## ROCK2, Rho-associated protein kinase 2, Homo sapiens (entries 1 to 231 of 925)

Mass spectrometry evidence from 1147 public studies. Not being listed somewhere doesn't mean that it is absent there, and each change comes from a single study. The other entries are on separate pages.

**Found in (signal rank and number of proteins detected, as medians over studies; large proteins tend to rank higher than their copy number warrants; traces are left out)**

- tumor pericytes — no. 92 of 5600 (1 study)
- ovarian clear cell carcinoma cells — no. 110 of 6100 (1 study)
- fibroblasts (Homo sapiens with Murine respirovirus) — no. 160 of 7300 (1 study)
- mesangial cells — no. 170 of 6800 (1 study)
- GSC456 glioblastoma stem cells — no. 170 of 7000 (1 study)
- A549 cells (Homo sapiens with Simian adenovirus Y25 with Severe acute respiratory syndrome coronavirus 2) — no. 190 of 6400 (1 study)
- synovial membrane — no. 200 of 7000 (1 study)
- MRC-5 cells (Homo sapiens with Simian adenovirus Y25 with Severe acute respiratory syndrome coronavirus 2) — no. 200 of 5900 (1 study)
- blood platelets — no. 140 of 2600 (4 studies, 47 to 330)
- CHME3 cells — no. 170 of 3800 (1 study)
- LM2 cells — no. 250 of 7400 (1 study)
- HFFF-TERT fibroblasts — no. 250 of 6900 (2 studies, 180 to 320)
- HFFF2 cells — no. 250 of 6700 (1 study)
- HFFF-TERT fibroblasts (Homo sapiens with Vaccinia virus) — no. 260 of 6900 (2 studies, 190 to 330)
- platelets — no. 180 of 3100 (7 studies, 25 to 350)
- embryoid bodies — no. 290 of 7200 (1 study)
- NCI-H1568 cells — no. 300 of 7200 (1 study)
- SGBS preadipocytes — no. 180 of 2600 (1 study)
- A549-hACE2 cells (Homo sapiens with Severe acute respiratory syndrome coronavirus 2) — no. 290 of 6700 (1 study)
- cervical squamous cell carcinoma cells — no. 290 of 6300 (1 study)
- WM239A cells — no. 310 of 7200 (1 study)
- osteoblasts — no. 320 of 7100 (1 study)
- A549-hACE2 cells — no. 310 of 6700 (1 study)
- SW480 and SW620 cells — no. 240 of 3700 (1 study)
- LS1034 cells — no. 350 of 7900 (1 study)
- HFFF-TERT fibroblasts (Homo sapiens with Human betaherpesvirus 5) — no. 340 of 7000 (2 studies, 290 to 380)
- luminal progenitor cells — no. 310 of 5800 (1 study)
- epithelial cells — no. 240 of 2900 (1 study)
- CA1 region of hippocampus — no. 330 of 5300 (1 study)
- RERF-LC-KJ cells — no. 260 of 3300 (1 study)
- colorectal cancer organoids — no. 370 of 6200 (3 studies, 210 to 880)
- HFFF2 cells (Homo sapiens with Human betaherpesvirus 5) — no. 400 of 6800 (1 study)
- osteosarcoma cells — no. 420 of 7100 (1 study)
- renal proximal tubular epithelial cells — no. 430 of 7500 (1 study)
- mammary epithelial and breast cancer cell lines — no. 320 of 4300 (1 study)
- SNU-C5 cells (Homo sapiens with Escherichia coli) — no. 470 of 9100 (1 study)
- SNU-C5 cells — no. 460 of 8000 (1 study)
- renal proximal tubular epithelial cells (Homo sapiens with BK polyomavirus) — no. 450 of 7500 (1 study)
- 1BR3-hTERT cells — no. 460 of 7400 (1 study)
- HepAD38 cells — no. 360 of 4400 (1 study)
- urothelial cells — no. 470 of 7500 (1 study)
- RC-K8 cells — no. 480 of 7800 (1 study)
- HaCaT cells (Homo sapiens with Human alphaherpesvirus 1) — no. 420 of 5800 (1 study)
- TIG-3 cells — no. 460 of 6700 (1 study)
- entorhinal cortex — no. 390 of 4800 (1 study)
- iPSC-derived neuronal cells — no. 500 of 7600 (1 study)
- nasal mucosa — no. 360 of 4000 (1 study)
- tumor — no. 450 of 6200 (1 study)
- MD55A3 cells — no. 500 of 7700 (1 study)
- urothelial cells (Homo sapiens with BK polyomavirus) — no. 500 of 7500 (1 study)
- iPSC-derived neural cells — no. 530 of 8300 (1 study)
- KM12L4a cells — no. 450 of 5600 (1 study)
- pleura — no. 450 of 5500 (1 study)
- bone marrow mesenchymal stem cells — no. 460 of 5500 (2 studies, 410 to 510)
- GP2d cells — no. 490 of 6200 (1 study)
- prefrontal cortex — no. 450 of 5100 (2 studies, 200 to 690)
- THP-1 macrophages (Homo sapiens with Vaccinia virus) — no. 530 of 7200 (1 study)
- NCI-H929 cells — no. 580 of 8500 (1 study)
- LS180 cells — no. 670 of 11000 (1 study)
- ABC-1 cells — no. 370 of 3300 (1 study)
- midbrain organoids — no. 510 of 6300 (1 study)
- iPSC-derived astrocytes (Homo sapiens with JC polyomavirus) — no. 570 of 7600 (1 study)
- kidney tubular epithelial cells — no. 620 of 9200 (1 study)
- right atrial appendage — no. 410 of 3900 (1 study)
- iPSC-derived cardioids — no. 450 of 4600 (1 study)
- perirhinal cortex — no. 480 of 4900 (1 study)
- MRC-5 cells — no. 500 of 4700 (2 studies, 190 to 820)
- SK-MEL-28 cells — no. 770 of 11000 (1 study)
- foreskin fibroblasts — no. 420 of 3000 (3 studies, 130 to 1600)
- MEL202 R625G-DEG cells — no. 680 of 7900 (1 study)
- giant cell tumor of bone cells — no. 640 of 7000 (1 study)
- dorsolateral prefrontal cortex — no. 410 of 2800 (1 study)
- OECM-1 cells — no. 630 of 6700 (1 study)
- intrahepatic cholangiocarcinoma cell lines — no. 400 of 2700 (1 study)
- HLE-B3 cells — no. 540 of 4600 (1 study)
- fibroblasts (Homo sapiens with human cytomegalovirus) — no. 650 of 6600 (1 study)
- soleus muscle — no. 550 of 4700 (2 studies, 360 to 740)
- cerebral cortex — no. 600 of 5500 (5 studies, 75 to 2200)
- A549 cells (Homo sapiens with Human adenovirus C serotype 5) — no. 610 of 5600 (1 study)
- HFFF-TERT fibroblasts (Homo sapiens with human cytomegalovirus) — no. 630 of 5800 (1 study)
- synovial fibroblasts — no. 640 of 6000 (1 study)
- NCM460 cells — no. 310 of 1300 (1 study)
- K029A cells — no. 690 of 6600 (1 study)
- hippocampus — no. 550 of 4100 (4 studies, 360 to 990)
- KBM-7 cells — no. 760 of 7500 (1 study)
- pancreatic neuroendocrine neoplasm — no. 730 of 7000 (1 study)
- AsPC-1 cells — no. 560 of 4000 (3 studies, 350 to 710)
- RCC4 cells — no. 710 of 6300 (1 study)
- placenta barrier model — no. 760 of 7000 (1 study)
- SNU-423 cells — no. 740 of 6600 (1 study)
- left atrium — no. 670 of 5300 (1 study)
- JJN-3 cells — no. 850 of 8400 (1 study)
- blood serum — no. 340 of 1300 (1 study)
- peripheral blood mononuclear cells — no. 750 of 6100 (4 studies, 36 to 2700)
- bone marrow stromal stem cells — no. 580 of 3700 (1 study)
- A549 cells (Homo sapiens with Influenza B virus) — no. 710 of 5300 (1 study)
- right atrium — no. 710 of 5200 (2 studies, 670 to 760)
- MFM223 and MDA-MB-231 cells — no. 820 of 6900 (1 study)
- Hs 578T cells — no. 750 of 5600 (2 studies, 450 to 1000)
- SK-N-SH cells (Homo sapiens with Severe acute respiratory syndrome coronavirus 2) — no. 680 of 4600 (1 study)
- white matter — no. 560 of 3100 (4 studies, 80 to 1500)
- BT-20 cells — no. 920 of 8100 (1 study)
- outer annulus fibrosus — no. 400 of 1500 (1 study)
- 1321N1 cells — no. 1100 of 11000 (1 study)
- A549 cells (Homo sapiens with Influenza A virus) — no. 880 of 7100 (4 studies, 670 to 2300)
- H4 neuroglioma cells — no. 620 of 3500 (1 study)
- bone marrow plasma cells — no. 810 of 5900 (1 study)
- Caco-2 cells (Homo sapiens with Severe acute respiratory syndrome coronavirus 2) — no. 760 of 5100 (4 studies, 210 to 1800)
- TT cells — no. 970 of 8100 (1 study)
- melanoma — no. 930 of 7400 (2 studies, 910 to 960)
- heart left ventricle — no. 810 of 5500 (3 studies, 200 to 2000)
- pancreatic cancer cells — no. 870 of 6300 (3 studies, 690 to 2800)
- low-grade serous ovarian cancer cells — no. 640 of 3400 (1 study)
- hepatic stellate cells — no. 890 of 6400 (1 study)
- ERα-CALUX cells — no. 770 of 4700 (1 study)
- SW1990 cells — no. 940 of 7000 (1 study)
- cancer-associated fibroblasts — no. 920 of 6700 (2 studies, 840 to 1000)
- mesenchymal stem cells — no. 890 of 6300 (3 studies, 580 to 2100)
- OVCAR-8 cells — no. 910 of 6300 (2 studies, 480 to 1300)
- AC16 cells (Homo sapiens with Severe acute respiratory syndrome coronavirus 2) — no. 760 of 4400 (1 study)
- valve interstitial cells — no. 1000 of 7600 (1 study)
- NALM-6 cells — no. 1000 of 8100 (1 study)
- cancer cell lines — no. 960 of 6900 (2 studies, 910 to 1000)
- iPSC-derived myoblasts — no. 880 of 5700 (1 study)
- fibroblasts (Homo sapiens with Human betaherpesvirus 5) — no. 960 of 6900 (1 study)
- patient-derived tumoroids — no. 950 of 6600 (1 study)
- MCF7 and T47D cells — no. 1000 of 7400 (1 study)
- trophoblast stem cells — no. 780 of 4400 (1 study)
- hTERT RPE-1 cells — no. 1000 of 7100 (3 studies, 390 to 2100)
- Ewing sarcoma cells — no. 1000 of 7300 (1 study)
- OCI-Ly1 cells — no. 1100 of 7900 (1 study)
- lentoid bodies — no. 1100 of 8700 (1 study)
- breast — no. 930 of 5900 (3 studies, 840 to 2200)
- A549 cells (Homo sapiens with Severe acute respiratory syndrome coronavirus 2) — no. 780 of 4100 (4 studies, 270 to 1400)
- U1 cells (Homo sapiens with Human immunodeficiency virus 1) — no. 990 of 6400 (1 study)
- hippocampal graft (Homo sapiens with Mus musculus) — no. 1100 of 7600 (1 study)
- BJ-5ta cells — no. 1000 of 6400 (1 study)
- Tig120 fibroblasts — no. 740 of 3500 (1 study)
- cultured adipocytes — no. 1000 of 6000 (1 study)
- SEM cells — no. 1200 of 8100 (1 study)
- WI-38 cells — no. 650 of 2500 (1 study)
- endothelial cells — no. 860 of 4300 (1 study)
- BT-549 cells — no. 1100 of 7000 (3 studies, 470 to 1100)
- MAST109 cells — no. 1200 of 8700 (1 study)
- Hep3B2.1-7 cells — no. 1100 of 6600 (1 study)
- enteroids — no. 1100 of 6300 (1 study)
- TEX cells — no. 1100 of 6800 (1 study)
- dental pulp stem cells — no. 890 of 4400 (1 study)
- MDA-MB-231-LM2 cells — no. 1000 of 5600 (1 study)
- Huh7 cells (Homo sapiens with SARS coronavirus) — no. 1100 of 6500 (1 study)
- NP/inner annulus fibrosus — no. 430 of 990 (1 study)
- liver sinusoidal endothelial cells — no. 1100 of 6800 (1 study)
- SW480 cells — no. 1100 of 6700 (8 studies, middle half 820 to 1400)
- GAMG cells — no. 1100 of 7000 (2 studies, 1100 to 1200)
- fibroblastic foci — no. 720 of 2700 (1 study)
- A549 cells — no. 1100 of 6300 (27 studies, middle half 700 to 1600)
- ileum — no. 820 of 3500 (1 study)
- pancreatic tumor — no. 1200 of 7600 (3 studies, 930 to 1500)
- middle temporal gyrus — no. 790 of 3200 (1 study)
- sensorimotor cortex — no. 790 of 3200 (1 study)
- dermal lymphatic endothelial cells — no. 950 of 4600 (1 study)
- SaOS-2 cells — no. 1200 of 7000 (1 study)
- colon organoids — no. 820 of 3300 (3 studies, 170 to 1600)
- HCCLM3 cells — no. 1100 of 5800 (1 study)
- COR-L24 cells — no. 1300 of 8500 (1 study)
- skin-derived mast cells — no. 930 of 4100 (1 study)
- pancreatic stellate cells — no. 770 of 2800 (2 studies, 360 to 1200)
- KCNR cells — no. 1400 of 8700 (1 study)
- A375 cells — no. 1100 of 5900 (14 studies, middle half 780 to 1400)
- SET-2 cells — no. 1100 of 5900 (1 study)
- MDA-MB-468 cells — no. 1200 of 6200 (4 studies, 900 to 1400)
- PC-3 cells — no. 1100 of 5800 (10 studies, middle half 860 to 2200)
- retinal pigment epithelium — no. 1300 of 7100 (1 study)
- blood — no. 700 of 2200 (2 studies, 290 to 1100)
- iPSC-derived retinal pigment epithelium — no. 1300 of 7600 (1 study)
- liver spheroids — no. 1200 of 5900 (1 study)
- glioblastoma cells — no. 1200 of 6400 (5 studies, 320 to 2300)
- frontal cortex — no. 910 of 3500 (6 studies, 520 to 1700)
- meningioma — no. 710 of 2100 (1 study)
- HCT116 cells — no. 1200 of 5600 (28 studies, middle half 700 to 1900)
- OCI-AML3 cells — no. 1000 of 4300 (3 studies, 810 to 1900)
- conventional CD4+ T cells — no. 840 of 3000 (1 study)
- DLD-1 cells — no. 960 of 3800 (9 studies, middle half 830 to 1400)
- low-grade serous ovarian carcinoma cell lines — no. 1100 of 5500 (1 study)
- coronary artery smooth muscle cells — no. 940 of 3600 (2 studies, 880 to 1000)
- HepG2 cells — no. 1200 of 5800 (21 studies, middle half 760 to 1600)
- PSN1 cells — no. 1500 of 8900 (1 study)
- HT-29 cells — no. 1300 of 7100 (6 studies, 40 to 2600)
- temporal cortex — no. 1100 of 4800 (2 studies, 950 to 1200)
- U937 cells — no. 1200 of 5800 (5 studies, 530 to 1400)
- induced neurons — no. 1400 of 7600 (3 studies, 1300 to 3300)
- testis — no. 1200 of 5700 (1 study)
- SK-BR-3 cells — no. 1200 of 5600 (3 studies, 450 to 2000)
- differentiated neural progenitor cells — no. 1200 of 5900 (1 study)
- PNT1A cells — no. 1200 of 5300 (1 study)
- intestinal epithelial cell monolayers — no. 1200 of 5500 (1 study)
- PANC-1 and stellate cell co-culture — no. 760 of 2200 (1 study)
- infrarenal aorta — no. 790 of 2300 (1 study)
- thyroid gland — no. 1000 of 4100 (2 studies, 290 to 1800)
- Ewing sarcoma xenograft tumors (Homo sapiens with Mus musculus) — no. 1200 of 5600 (1 study)
- U2OS cells — no. 1200 of 5400 (17 studies, middle half 1000 to 1600)
- adipocytes — no. 1000 of 3700 (2 studies, 490 to 1500)
- Mast97 cells — no. 1500 of 8700 (1 study)
- Panc 10.05 cells — no. 1200 of 5500 (1 study)
- HEL92.1.7 cells — no. 1300 of 5800 (1 study)
- regulatory T cells — no. 920 of 3100 (1 study)
- thoracic aorta — no. 1400 of 6800 (1 study)
- MUTZ-3 cells — no. 1100 of 4200 (1 study)
- kidney cortex — no. 1300 of 6200 (1 study)
- HT-1080 cells — no. 1300 of 6200 (4 studies, 1000 to 2600)
- esophagus — no. 1300 of 5800 (3 studies, 900 to 2200)
- 92-1 cells — no. 900 of 2900 (1 study)
- glomerulus — no. 720 of 1900 (3 studies, 410 to 1400)
- meibomian gland carcinoma cells — no. 1000 of 3800 (1 study)
- dermal microvascular endothelial cells — no. 1400 of 6700 (2 studies, 320 to 2400)
- KYSE-270 cells — no. 1500 of 8300 (1 study)
- HPAC cells — no. 820 of 2400 (3 studies, 620 to 1000)
- pericytes — no. 1400 of 6500 (1 study)
- LM3 cells — no. 1200 of 5300 (1 study)
- brain microvascular endothelial cells — no. 1200 of 4900 (5 studies, 1000 to 1900)
- HK-2 cells (Homo sapiens with Severe acute respiratory syndrome coronavirus 2) — no. 1100 of 4300 (1 study)
- colon mucosa — no. 1000 of 3700 (4 studies, 860 to 1400)
- exocrine pancreas — no. 1300 of 5800 (2 studies, 880 to 1800)
- RKO cells — no. 1300 of 5600 (8 studies, middle half 940 to 1500)
- skin fibroblasts — no. 1100 of 4100 (9 studies, middle half 800 to 1300)
- metastatic pancreatic ductal adenocarcinoma tumor — no. 1500 of 7000 (1 study)
- T47D cells — no. 1300 of 5600 (5 studies, 790 to 3900)
- Huh7 cells (Homo sapiens with MERS coronavirus) — no. 1500 of 6900 (1 study)
- CaOV3 cells — no. 1200 of 5000 (1 study)
- SK-MEL-147 cells — no. 1600 of 8000 (1 study)
- ovarian tumor — no. 1500 of 7300 (3 studies, 340 to 1800)